**Homo sapiens SAC3D1, SAC3 domain-containing protein 1 [A6NKF1]**

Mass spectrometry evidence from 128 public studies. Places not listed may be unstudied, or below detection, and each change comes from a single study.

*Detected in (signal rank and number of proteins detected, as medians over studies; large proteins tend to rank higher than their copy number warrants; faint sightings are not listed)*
• U2OS cells — rank 3100 of 7400 (7 studies, 1000 to 4400)
• LS174T cells — rank 3000 of 6000 (1 study)
• QBI-293 cells — rank 3300 of 7000 (1 study)
• Jurkat cells — rank 3500 of 7700 (5 studies, 3100 to 4900)
• jejunal enteroids — rank 3400 of 6700 (1 study)
• 1321N1 cells — rank 4300 of 11000 (1 study)
• lymphoma cell lines — rank 4300 of 9100 (1 study)
• DU145 cells — rank 3500 of 6000 (1 study)
• cultured breast cell line — rank 3800 of 6900 (1 study)
• germinal vesicle oocytes — rank 3600 of 6000 (1 study)
• BT-474 cells — rank 4100 of 8000 (2 studies, 3200 to 5000)
• MM.1S cells — rank 4000 of 7600 (2 studies, 3100 to 5000)
• HepG2 cells — rank 4200 of 8200 (9 studies, middle half 3800 to 4300)
• MCF10A cells — rank 4300 of 8300 (2 studies, 4000 to 4500)
• HCT116 cells — rank 4000 of 7200 (9 studies, middle half 3900 to 5200)
• HEK293T cells — rank 4100 of 7300 (7 studies, 3600 to 5500)
• HT-29 cells — rank 4700 of 9400 (2 studies, 3300 to 6000)
• CD4+ T cells — rank 4300 of 7700 (1 study)
• Merkel cell carcinoma xenograft tumor (Homo sapiens with Mus musculus) — rank 5000 of 11000 (1 study)
• MIA PaCa-2 cells — rank 4500 of 8600 (1 study)
• LX-2 cells — rank 4300 of 7300 (2 studies, 3700 to 4800)
• MCF-7 cells — rank 4500 of 8100 (4 studies, 3700 to 5600)
• SH-SY5Y cells — rank 4800 of 9000 (2 studies, 4400 to 5200)
• HAP1 cells — rank 4400 of 7200 (7 studies, 3000 to 4700)
• HEK293 cells — rank 4600 of 7900 (12 studies, middle half 4200 to 5200)
• Huh7 cells — rank 4800 of 8600 (2 studies, 3400 to 6100)
• IMR-90 cells — rank 4500 of 7500 (1 study)
• A2780 cells — rank 4500 of 7600 (2 studies, 4400 to 4600)
• 2-cell embryo — rank 4100 of 6100 (1 study)
• A375 cells — rank 4800 of 8100 (3 studies, 3700 to 5800)
• GAMG cells — rank 4600 of 7400 (1 study)
• MelJuSo cells — rank 4400 of 6700 (1 study)
• SaOS-2 cells — rank 4500 of 7000 (1 study)
• SW1463 cells — rank 5000 of 8600 (1 study)
• induced pluripotent stem cells — rank 4800 of 7900 (3 studies, 4300 to 4900)
• CD8+ CAR-T cells — rank 4400 of 6400 (1 study)
• SW480 cells — rank 5200 of 8800 (2 studies, 4900 to 5400)
• U937 cells — rank 4700 of 7300 (1 study)
• LNCaP cells — rank 4500 of 6600 (3 studies, 3500 to 5900)
• A549 cells — rank 5400 of 9300 (3 studies, 4300 to 6500)
• SK-N-BE(2) cells — rank 4900 of 7600 (1 study)
• MDA-MB-468 cells — rank 5900 of 11000 (1 study)
• iPSC-derived dopaminergic neurons — rank 5300 of 8800 (1 study)
• prostate cancer cells — rank 5600 of 9600 (1 study)
• LS180 cells — rank 5900 of 11000 (1 study)
• glioblastoma cells — rank 4900 of 7200 (1 study)
• Flp-In 293 cells — rank 5100 of 7700 (1 study)
• fibroblasts — rank 5000 of 7600 (1 study)
• BT-549 cells — rank 5100 of 7500 (1 study)
• 1BR3-hTERT cells — rank 5100 of 7400 (1 study)
• HMy2.C1R cells — rank 5200 of 7700 (1 study)
• PC-3 cells — rank 5200 of 7500 (5 studies, 2700 to 5700)
• HaCaT cells — rank 5700 of 9000 (2 studies, 5600 to 5800)
• OPM-2 cells — rank 5500 of 8100 (1 study)
• SW620 cells — rank 5400 of 7900 (1 study)
• MDA-MB-231 cells — rank 6100 of 9300 (3 studies, 3800 to 6400)
• DLD-1 cells — rank 6100 of 9300 (2 studies, 6000 to 6100)
• trophectoderm-like cells — rank 6000 of 8600 (1 study)
• embryoid bodies — rank 6700 of 9500 (1 study)
• SK-MEL-28 cells — rank 7400 of 11000 (1 study)

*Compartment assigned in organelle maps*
• nucleus (UniProt gives cytoplasm and cytoskeleton) — U2OS cells, Flp-In 293 cells
• cytosol — NCI-H1975 cells, NCI-H727 cells

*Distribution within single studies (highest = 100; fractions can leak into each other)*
• HCC1937 cells 100, HCC1187 cells 99, BT-549 cells 79, HCC1954 cells 74, down to HCC1569 cells 50
• MDA-MB-468 cells 100, HCC1937 cells 94, BT-549 cells 73, HCC1599 cells 69, down to MDA-MB-453 cells 34
• PLC/PRF/5 cells 100, HepG2 cells 80, Hep3B cells 76, HLF cells 57, down to SNU-387 cells 19

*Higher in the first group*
• human induced pluripotent stem cells differentiated into keratinocytes in culture | passage 0 vs day 17 of differentiation | 1.8-fold (n=5)
• human ReNcell neural stem cells differentiated into neurons | day 8 vs day 0 of neuronal induction, 3D culture | 1.8-fold (n=2)
• human ReNcell neural stem cells differentiated into neurons | day 18 vs day 0 of neuronal induction, 3D culture | 2.1-fold (n=2)
• chromatin fraction of human U2OS cells | H2O2 (60 min) vs untreated | 2-fold (n=4)

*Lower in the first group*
• human 1BR3-hTERT immortalized fibroblasts | 6 Gy irradiation (48 h) vs untreated, in PBRM1 knockout cells | 1.5-fold (n=2)
• human A549 lung adenocarcinoma cells | dexamethasone (1 µM, 48 h) vs untreated | 2.2-fold (n=4)
• human HT29 colorectal cancer cells | PHD2 and GSTP1 double knockout vs control | 1.6-fold (n=3)
• human Huh7 cells | 10 µM DUBTAC A1 (48 h) vs DMSO | 2-fold (n=3)
• proliferative early-passage human IMR90 lung fibroblasts | Inflachromene (5 days) vs untreated | 1.6-fold (n=3)
• proliferative early-passage human IMR90 lung fibroblasts | DMAG-17 (3 days) vs untreated | 2.4-fold (n=3)
• H9 human embryonic stem cells differentiating into induced neurons by NGN2 induction | day 4 vs day 0 of neuronal differentiation | 1.3-fold (n=2)
• H9 human embryonic stem cells differentiating into induced neurons by NGN2 induction | day 6 vs day 0 of neuronal differentiation | 1.3-fold (n=2)
• H9 human embryonic stem cells differentiating into induced neurons by NGN2 induction | day 8 vs day 0 of neuronal differentiation | 1.3-fold (n=2)
• H9 human embryonic stem cells differentiating into induced neurons by NGN2 induction | day 10 vs day 0 of neuronal differentiation | 1.4-fold (n=2)
• H9 human embryonic stem cells differentiating into induced neurons by NGN2 induction | day 12 vs day 0 of neuronal differentiation | 1.4-fold (n=2)
• human iPSC-derived cells carrying doxycycline-inducible NGN2, cultured feeder-free | day 7 of neuronal induction vs undifferentiated iPSCs | quantified only in iPSC (n=3)
• human iPSC-derived cells carrying doxycycline-inducible NGN2, cultured feeder-free | day 14 of neuronal induction vs undifferentiated iPSCs | 1.7-fold (n=3)
• human induced pluripotent stem cells differentiated into keratinocytes in culture | day 17 of differentiation vs day 0 | 3.2-fold (n=5)
• human KOLF2.1J iPSCs differentiated into neurons in culture | day 7 of neuronal differentiation vs undifferentiated iPSCs | 3.3-fold (n=5)
• human KOLF2.1J iPSCs differentiated into neurons in culture | day 10 of neuronal differentiation vs undifferentiated iPSCs | 1.6-fold (n=5)
• human KOLF2.1J iPSCs differentiated into neurons in culture | day 14 of neuronal differentiation vs undifferentiated iPSCs | 1.5-fold (n=5)
• human KOLF2.1J iPSCs differentiated into neurons in culture | day 28 of neuronal differentiation vs undifferentiated iPSCs | 1.8-fold (n=5)
• human LNCaP cells grown in charcoal-stripped serum medium | 10 nM R1881 vs ethanol vehicle | 2-fold (n=3)
• human LNCaP cells | compound T (48 h) vs DMSO | 1.6-fold (n=3)
• human LUHMES cells differentiated towards neurons in culture | day 15 of differentiation vs day 0, wild type | quantified only in WT day 0 (n=3)
• human MDA-MB-231 breast cancer cells | palbociclib (7 days) vs DMSO, in serum-containing medium | 1.4-fold (n=2)
• human MDA-MB-231 breast cancer cells | palbociclib (7 days) vs DMSO, serum-free medium for the last 24 h | 1.5-fold (n=3)
• human MDA-MB-231 triple-negative breast cancer cells | radioresistant vs parental (radiosensitive) | 2.8-fold (n=3)
• human MM1.S multiple myeloma cells | dexamethasone plus spironolactone 10 µM vs solvent control | 1.9-fold (n=4)
• human MM.1S multiple myeloma cells | E14 (1 µM, 18 h) vs DMSO | 1.8-fold (n=4)
• human PC3 cells | compound T (48 h) vs DMSO | 1.5-fold (n=3)
• human ReNcell neural stem cells differentiated into neurons | day 3 vs day 0 of neuronal induction, 2D culture | 1.6-fold (n=2)
• human ReNcell neural stem cells differentiated into neurons | day 8 vs day 0 of neuronal induction, 2D culture | 1.9-fold (n=2)
• in vitro differentiated human SGBS adipocytes | 10 µM TBBPA vs DMSO (8 days) | 1.9-fold (n=4)
• human SH-SY5Y neuroblastoma cells | differentiation for 10 days vs undifferentiated, wild type | 1.9-fold (n=3)
• human UM-Chor1 chordoma cells expressing Cas9 | TBXT-inhibiting DARPin D4 vs control DARPin E3_5, both with IGFBP3 knockout | 5.1-fold (n=3)

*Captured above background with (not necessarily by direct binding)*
• NME1 pull-downs from human HEK293T cell lysate | oligo-pS94-NME1 bait vs pS94-NME1 bait | quantified only in oligo-pS94-NME1 (n=4, technical repeats)

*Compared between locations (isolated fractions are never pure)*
• Homo sapiens | HepG2 cells vs PH5CH hepatocytes | 1.8-fold higher (n=3)
• Homo sapiens | hiPS cells vs HEK293 cells, both carrying inducible KRAB-dCas9 | 4.9-fold lower (n=3)
• human neural stem cells | nucleus vs whole cell input | 1.7-fold higher (n=4)
• human neural stem cells | nucleus vs cytosol | 1.8-fold higher (n=4)

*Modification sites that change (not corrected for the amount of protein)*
• S402 phosphorylation (A6NKF1): human HMEC-1 microvascular endothelial cells | calcium ionophore-derived EVs (30 min) vs PBS | 1.7-fold lower (n=3)
• S402 phosphorylation (A6NKF1): human Jurkat T cells | activation for 15 min vs unstimulated | 2.8-fold higher (n=3)
• S402 phosphorylation (A6NKF1): human Jurkat T cells | activation for 6 h vs unstimulated | 4.4-fold higher (n=3)
• S402 phosphorylation (A6NKF1): human Jurkat T cells | activation for 18 h vs unstimulated | 3-fold higher (n=3)
• S402 phosphorylation (A6NKF1): human OVCAR5 ovarian cancer cells | cisplatin for 24 h vs untreated, V5 control cells | 2-fold lower (n=4)
• S402 phosphorylation (A6NKF1): human OVCAR5 ovarian cancer cells | cisplatin for 24 h vs untreated, V5-CT45 cells | 1.8-fold lower (n=4)
• S402 phosphorylation (A6NKF1): human RPE-1 retinal pigment epithelial cells | DYRK1A(WT)-SFB overexpression vs parental | 1.6-fold lower (n=4)
• S402 phosphorylation (A6NKF1): human RPE-1 retinal pigment epithelial cells | kinase-dead DYRK1A(K188R)-SFB vs wild-type DYRK1A-SFB overexpression | 1.4-fold higher (n=4)
• S402 phosphorylation (A6NKF1): differentiated human SGBS adipocytes at day 12 | 2 µM rosiglitazone vs solvent control | 9.6-fold higher (n=4)